== ACBD7 Acyl-CoA-binding domain-containing protein 7, Homo sapiens [Q8N6N7] ==

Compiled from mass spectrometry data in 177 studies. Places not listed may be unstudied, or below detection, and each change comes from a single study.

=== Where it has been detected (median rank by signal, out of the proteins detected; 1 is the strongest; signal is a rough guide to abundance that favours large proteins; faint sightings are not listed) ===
* telencephalic organoids: #430 of 5900 (1 study)
* prefrontal cortex: #770 of 5100 (2 studies, 330 to 1200)
* cerebellar cortex: #440 of 1500 (1 study)
* dorsolateral prefrontal cortex: #620 of 2800 (1 study)
* double-positive cells: #920 of 5800 (1 study)
* medial ganglionic eminence: #350 of 760 (1 study)
* motor cortex: #690 of 3000 (1 study)
* amygdala: #520 of 1700 (1 study)
* neural retina: #370 of 810 (1 study)
* hippocampus: #890 of 4100 (3 studies, 880 to 1400)
* T-ALL cells: #1200 of 7500 (1 study)
* dorsal subventricular zone: #430 of 770 (1 study)
* HCC1937 cells: #1000 of 4100 (1 study)
* medulla oblongata: #910 of 2900 (1 study)
* lateral ganglionic eminence: #480 of 770 (1 study)
* mammary xenograft tumor (Homo sapiens with Mus musculus): #1600 of 8100 (1 study)
* cerebral cortex: #1400 of 5500 (3 studies, 1100 to 3000)
* cerebellar white matter: #550 of 890 (1 study)
* neural progenitor cells: #1500 of 6500 (4 studies, 620 to 4200)
* spinal cord: #570 of 820 (1 study)
* neurons: #1600 of 5800 (1 study)
* white matter: #1500 of 5200 (2 studies, 1400 to 1600)
* occipital cortex: #1300 of 3800 (1 study)
* KMS-34 cells: #1500 of 4700 (1 study)
* premotor cortex: #1300 of 3700 (1 study)
* MAST109 cells: #2100 of 8700 (1 study)
* temporal lobe: #1500 of 3800 (1 study)
* middle temporal gyrus: #1400 of 3200 (1 study)
* sensorimotor cortex: #1400 of 3200 (1 study)
* KARPAS-45 cells: #1500 of 3400 (1 study)
* 2-cell embryo: #2100 of 6100 (1 study)
* frontal cortex: #1600 of 3700 (5 studies, 700 to 1900)
* NBL-S cells: #1700 of 3900 (1 study)
* MOLT-4 cells: #2200 of 6100 (1 study)
* LNCaP AI cells: #2300 of 6700 (1 study)
* HEK293 Flp-In cells: #2600 of 8400 (1 study)
* LOUCY cells: #1700 of 3600 (1 study)
* KCNR cells: #2700 of 8700 (1 study)
* frontal lobe: #1600 of 3000 (1 study)
* substantia nigra: #2100 of 5000 (2 studies, 1700 to 2500)
* stem cell-derived cerebral organoids: #2200 of 5600 (1 study)
* embryoid bodies: #2800 of 9000 (1 study)
* brain: #2000 of 4300 (4 studies, 940 to 2700)
* parietal cortex: #1800 of 3700 (1 study)
* H9 embryonic stem cells: #2100 of 4600 (1 study)
* T47D cells: #2100 of 4700 (2 studies, 610 to 3600)
* cerebellum: #1900 of 3700 (5 studies, 1400 to 2600)
* BT-20 cells: #2000 of 4000 (1 study)
* Mast97 cells: #3000 of 8700 (1 study)
* embryonic stem cells: #3100 of 9000 (3 studies, 1200 to 4300)
* BEAS-2B cells: #1600 of 2500 (1 study)
* Flp-In 293 cells: #2900 of 7700 (1 study)
* iPSC-derived neuronal cells: #2900 of 7600 (1 study)
* ALL-SIL cells: #1900 of 3300 (1 study)
* Jurkat cells: #2700 of 6500 (11 studies, middle half 2100 to 4000)
* PEER cells: #2000 of 3400 (1 study)
* DAOY cells: #2900 of 7000 (1 study)
* differentiated neural progenitor cells: #2700 of 5900 (1 study)
* brainstem organoids: #1900 of 3000 (1 study)
* NLF cells: #2100 of 3600 (1 study)
* MCF-7 cells: #3000 of 7000 (10 studies, middle half 2400 to 4000)
* mobilized peripheral blood CD34+ cells: #3300 of 8300 (1 study)
* LGG275 astrocytoma cells: #2700 of 5300 (1 study)
* olfactory bulb: #2200 of 3300 (1 study)
* high-grade glioma: #2600 of 4600 (1 study)
* cerebral organoids: #3400 of 7500 (3 studies, 2800 to 4300)
* GSC456 glioblastoma stem cells: #3300 of 7000 (1 study)
* glioblastoma cells: #3400 of 7200 (1 study)
* HSB-2 cells: #2300 of 3300 (1 study)
* pancreatic cancer cell lines: #2400 of 3500 (1 study)
* SW480 cells: #3700 of 8500 (3 studies, 3600 to 5000)
* CCRF-CEM cells: #2500 of 3600 (1 study)
* HAP1 cells: #3500 of 7100 (3 studies, 3300 to 4400)
* SH-SY5Y cells: #3700 of 8100 (6 studies, 3100 to 5700)
* U2OS cells: #3600 of 7600 (3 studies, 3600 to 6900)
* AMO-1 cells: #3000 of 5300 (1 study)
* iPSC-derived midbrain progenitor cells: #3500 of 6700 (1 study)
* temporal cortex: #3100 of 5300 (1 study)
* COR-L24 cells: #4000 of 8500 (1 study)
* iPSC-derived neural cells: #4000 of 8300 (1 study)
* HEK293T cells: #3700 of 6700 (10 studies, middle half 2800 to 4000)
* T-REx-293 cells: #3800 of 7100 (2 studies, 3300 to 4300)
* iPSC-derived dopaminergic neurons: #4200 of 8800 (1 study)
* MCF7 and T47D cells: #4100 of 7400 (1 study)
* HEK293 cells: #4000 of 7200 (13 studies, middle half 3500 to 4800)
* OPM-2 cells: #4300 of 8100 (1 study)
* NALM-6 cells: #4400 of 8100 (1 study)
* MIA PaCa-2 cells: #4200 of 7000 (1 study)
* iPSC-derived astrocytes (Homo sapiens with JC polyomavirus): #4400 of 7600 (1 study)
* cancer cell lines: #4400 of 7300 (1 study)
* HepG2 cells: #4700 of 8200 (1 study)
* 22Rv1 cells: #4400 of 7300 (1 study)
* SK-N-BE(2) cells: #4600 of 7600 (1 study)
* HMy2.C1R cells: #4600 of 7700 (1 study)
* OVCAR-8 cells: #4100 of 6000 (1 study)
* Ramos cells: #4300 of 6600 (1 study)
* NCI-H660 cells: #5200 of 9500 (1 study)
* prostate cancer cells: #4900 of 8400 (2 studies, 4100 to 5700)
* medulloblastoma: #4600 of 7200 (1 study)
* SW620 cells: #4900 of 7900 (1 study)
* MM.1S cells: #5000 of 8300 (1 study)
* HCT116 cells: #4600 of 6700 (1 study)
* Calu-3 cells (Homo sapiens with Severe acute respiratory syndrome coronavirus 2): #5000 of 7400 (1 study)
* foreskin fibroblasts: #5700 of 9000 (1 study)
* MDA-MB-231 cells: #5600 of 8600 (2 studies, 5000 to 6200)
* HT-29 cells: #5900 of 9400 (2 studies, 5700 to 6200)
* LNCaP cells: #6000 of 8800 (1 study)
* ovarian tumor: #6100 of 8900 (1 study)
* DLD-1 cells: #6200 of 9300 (2 studies, 5900 to 6500)
* lymphoma cell lines: #6200 of 9100 (1 study)
* Merkel cell carcinoma xenograft tumor (Homo sapiens with Mus musculus): #6800 of 11000 (1 study)
* PC-3 cells: #6200 of 9000 (1 study)

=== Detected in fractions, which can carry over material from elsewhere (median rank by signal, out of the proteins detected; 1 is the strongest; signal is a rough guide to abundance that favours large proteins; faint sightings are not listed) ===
* hippocampus, lysis buffer extract: #500 of 4300 (1 study)
* hippocampus, RIPA buffer extract: #1200 of 4200 (1 study)

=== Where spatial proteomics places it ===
* cytosol: NCI-H2009 cells, Flp-In 293 cells, U2OS cells, HEK293 cells
* cytosol, including cytoskeleton: MCF7 cells, U251 cells

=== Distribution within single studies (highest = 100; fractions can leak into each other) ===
* haematopoietic and lymphoid cancer cell lines 100, endometrium cancer cell lines 80, large intestine cancer cell lines 63, breast cancer cell lines 60, down to stomach cancer cell lines 18
* HCC1187 cells 100, MCF7 cells 84, LCC2 cells 77, SK-BR-3 cells 42, down to HCC1569 cells 21
* T47D cells 100, MCF7 cells 70, HCC38 cells 48, HCC1143 cells 41, down to SUM149PT cells 21
* embryoid bodies 100, embryonic stem cells 50, foreskin fibroblasts 30
* embryonic stem cells 100, embryoid bodies 79, foreskin fibroblasts 39
* RPMI-8402 cells 100, MOLT-14 cells 85, LC4-1 cells 77, NALM-16 cells 66, down to ALL-PO cells 11
* COR-L24 cells 100, KYSE-270 cells 12, TT cells 6
* medial ganglionic eminence 100, dorsal subventricular zone 93, lateral ganglionic eminence 79, spinal cord 70, down to cerebellar white matter 54

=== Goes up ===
* gemcitabine (20 nM, 24 h) vs untreated [human A375 melanoma cells]: 1.5× (n=3)
* gefitinib (48 h) vs untreated, both with control siRNA [human A431 epidermoid carcinoma cells]: 1.5× (n=3)
* Torin vs DMSO [cultured human cells (FamC set)]: 1.6× (n=4)
* embryoid bodies vs iPSCs [embryoid bodies differentiated from human hi12 iPSCs vs human hi12 induced pluripotent stem cells]: 1.4× (n=3)
* embryoid body differentiation vs undifferentiated stem cells [embryoid bodies differentiated from human H9 embryonic stem cells vs human H9 embryonic stem cells]: 1.9× (n=3)
* IFNγ vs untreated, in TAP2 knockout cells [human HAP1 TAP2 knockout cells]: 2.2× (n=3)
* COX6B1 knockout vs wild type [human HEK293 cells]: 1.5× (n=3)
* chronic heat stress 39 °C for 1 day vs 37 °C, wild type [human HEK293T cells]: 2.2× (n=3)
* chronic heat stress 39 °C for 4 days vs 37 °C, wild type [human HEK293T cells]: 1.6× (n=3)
* chronic heat stress 39 °C for 4 days vs 37 °C, Hsp90α knockout [human HEK293T cells]: 2× (n=3)
* venetoclax-azacitidine resistant subline vs parental [human HL-60 acute myeloid leukemia cells]: quantified only in resistant (n=4)
* day 1 vs day 0 of neuronal differentiation [H9 human embryonic stem cells differentiating into induced neurons by NGN2 induction]: 1.6× (n=2)
* day 2 vs day 0 of neuronal differentiation [H9 human embryonic stem cells differentiating into induced neurons by NGN2 induction]: 2.1× (n=2)
* day 4 vs day 0 of neuronal differentiation [H9 human embryonic stem cells differentiating into induced neurons by NGN2 induction]: 2.3× (n=2)
* day 6 vs day 0 of neuronal differentiation [H9 human embryonic stem cells differentiating into induced neurons by NGN2 induction]: 2.1× (n=2)
* day 8 vs day 0 of neuronal differentiation [H9 human embryonic stem cells differentiating into induced neurons by NGN2 induction]: 1.3× (n=2)
* iPSC 201B7 vs parental dermal fibroblasts [human induced pluripotent stem cells 201B7 vs human dermal fibroblasts HDF1388 in culture]: quantified only in iPSC (n=3)
* large cell carcinoma vs adenocarcinoma [early-stage non-small cell lung cancer tumours]: 1.3× (n=22)
* large cell neuroendocrine carcinoma vs adenocarcinoma [early-stage non-small cell lung cancer tumours]: 5.1× (n=10)
* neural progenitor cells vs pluripotent stem cells [neural progenitor cells differentiated from human induced pluripotent stem cells vs human induced pluripotent stem cells]: quantified only in NPC (n=6)
* day 3 vs day 0 of neuronal induction, 2D culture [human ReNcell neural stem cells differentiated into neurons]: 1.9× (n=2)
* day 8 vs day 0 of neuronal induction, 2D culture [human ReNcell neural stem cells differentiated into neurons]: 1.9× (n=2)
* day 18 vs day 0 of neuronal induction, 2D culture [human ReNcell neural stem cells differentiated into neurons]: 4× (n=2)
* day 18 vs day 0 of neuronal induction, 3D culture [human ReNcell neural stem cells differentiated into neurons]: 1.5× (n=2)
* differentiated vs undifferentiated, wild type [human SH-SY5Y neuroblastoma cells]: 1.7× (n=3)
* retinoic acid in 3% FBS for 6 days vs undifferentiated [human SH-SY5Y neuroblastoma cells]: 2.1× (n=3)
* early-onset Alzheimer's disease vs age-matched cognitively unimpaired younger controls [post-mortem middle temporal lobe grey matter from human donors]: 2.1× (n=11)
* temozolomide for 6 days vs untreated [human U251 glioblastoma cells under continuous temozolomide treatment]: 1.8× (n=5)
* temozolomide for 10 days vs untreated [human U251 glioblastoma cells under continuous temozolomide treatment]: 1.7× (n=5)

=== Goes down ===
* EBV infection (2 days) vs uninfected [primary B cells isolated from human peripheral blood and cultured]: 1.5× (n=3)
* EBV infection (4 days) vs uninfected [primary B cells isolated from human peripheral blood and cultured]: 1.7× (n=3)
* EBV infection (7 days) vs uninfected [primary B cells isolated from human peripheral blood and cultured]: 1.7× (n=3)
* EBV infection (14 days) vs uninfected [primary B cells isolated from human peripheral blood and cultured]: 1.8× (n=3)
* EBV infection (28 days) vs uninfected [primary B cells isolated from human peripheral blood and cultured]: 1.9× (n=3)
* neurons vs neural progenitor cells [cortical neurons differentiated from human induced pluripotent stem cells vs neural progenitor cells differentiated from human induced pluripotent stem cells]: quantified only in NPC (n=6)
* YRDC knockdown vs control knockdown, both in high threonine medium [human GSC456 glioblastoma stem cells]: 1.5× (n=4)
* CB039 (24 h) vs DMSO [human HCT-116 colon cancer cells]: quantified only in DMSO (n=4)
* E326K GCase overexpression vs empty vector [human Flp-In T-REx HEK293 cells inducibly expressing V5-FLAG-tagged GCase or empty vector]: 1.4× (n=2)
* MG132 vs DMSO in complete medium [human HEK293T cells]: 2.2× (n=4)
* MLN4924 vs DMSO in complete medium [human HEK293T cells]: 1.6× (n=4)
* MG132 vs DMSO in cysteine-free medium [human HEK293T cells]: 2.8× (n=4)
* MG132 (from 2 h after infection) vs no MG132, in vaccinia virus infection at 12 h [human HFFF-TERT fibroblasts]: 1.3× (n=3)
* day 5 vs day 0 of doxycycline-induced NGN3 differentiation [human NGN3-inducible iPSC-derived neurons (NGN3m line) differentiated in culture]: 1.7× (n=3)
* day 5 vs day 3 of doxycycline-induced NGN3 differentiation [human NGN3-inducible iPSC-derived neurons (NGN3m line) differentiated in culture]: 2.6× (n=3)
* day 4 of differentiation vs day 0 iPSCs [human Ff-I01 iPSCs differentiated into hepatocyte-like cells in 2D culture]: 3.6× (n=2)
* day 7 of differentiation vs day 0 iPSCs [human Ff-I01 iPSCs differentiated into hepatocyte-like cells in 2D culture]: 9.7× (n=3)
* day 9 of differentiation vs day 0 iPSCs [human Ff-I01 iPSCs differentiated into hepatocyte-like cells in 2D culture]: 7.6× (n=3)
* day 11 of differentiation vs day 0 iPSCs [human Ff-I01 iPSCs differentiated into hepatocyte-like cells in 2D culture]: 11× (n=3); this study has 3 more such comparisons
* erdafitinib-resistant vs parental [human JMSU1 bladder cancer cells]: 1.8× (n=3)
* co-culture with MDA-MB-231 cells (24 h, Transwell) vs culture alone [human MCF7 breast cancer cells]: 1.6× (n=3)
* FGF4 (24 h) vs control [human MCF-7 breast cancer cells]: 1.9× (n=3)
* co-culture with neural progenitor cells vs spheroids alone [human MCF-7 breast cancer cells FACS-sorted from 3D spheroids]: 3.2× (n=4)
* tamoxifen-resistant (TAMR) vs parental, both serum-starved and unstimulated [human MCF7 breast cancer cells]: 1.7× (n=3)
* palbociclib (7 days) vs DMSO, in serum-containing medium [human MDA-MB-231 breast cancer cells]: 1.5× (n=2)
* palbociclib (7 days) vs DMSO, serum-free medium for the last 24 h [human MDA-MB-231 breast cancer cells]: 1.7× (n=3)
* sotorasib (5 days) vs DMSO [human pancreatic ductal adenocarcinoma cells]: 2× (n=3)
* day 59 duct-like organoids vs day 13 pancreatic progenitors [pancreatic cells differentiated in vitro from human embryonic stem cell line HUES8]: 3.3× (n=3)
* day 90 vs day 60 [intact dorsal forebrain-enriched telencephalic organoids grown from human H9 embryonic stem cells]: 1.7× (n=3)
* etoposide-resistant WERI-ETOR vs parental WERI-RB1 [human WERI-RB1 retinoblastoma cells]: 6.8× (n=5)

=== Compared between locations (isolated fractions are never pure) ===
* foreskin fibroblasts vs H9 embryonic stem cells [Homo sapiens]: 1.7× lower (n=3)
* foreskin fibroblasts vs HS980 embryonic stem cells [Homo sapiens]: 2.6× lower (n=3)
* hSYN1::dTomato+ neurons vs SOX2::EGFP+ progenitors at day 40 [Homo sapiens]: 2.2× lower (n=3)
* hSYN1::dTomato+ neurons vs SOX2::EGFP+ progenitors at day 60 [Homo sapiens]: 3.1× lower (n=3)
* hSYN1::dTomato+ neurons vs SOX2::EGFP+ progenitors at day 90 [Homo sapiens]: 3.3× lower (n=3)
* hSYN1::dTomato+ neurons vs SOX2::EGFP+ progenitors at day 120 [Homo sapiens]: 2.9× lower (n=3)